== Bordetella pertussis BP3435 (DUF6817 domain-containing protein) ==

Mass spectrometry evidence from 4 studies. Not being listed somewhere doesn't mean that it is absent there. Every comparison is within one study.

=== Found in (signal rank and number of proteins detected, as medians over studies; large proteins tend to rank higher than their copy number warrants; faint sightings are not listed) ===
cultured cells	#1200 of 1900 (2 studies, 760 to 1500)

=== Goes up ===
hfq deletion vs wild type, both in iron-depleted medium, in Bordetella pertussis Tohama I cultured in Steiner-Scholte medium: quantified only in hfq mutant iron-depleted (n=4)
18 h 45 min vs 12 h of batch culture, in Bordetella pertussis Tohama I cells from batch bioreactor cultures in chemically defined Stainer-Scholte-derived medium: 2.6× (n=3)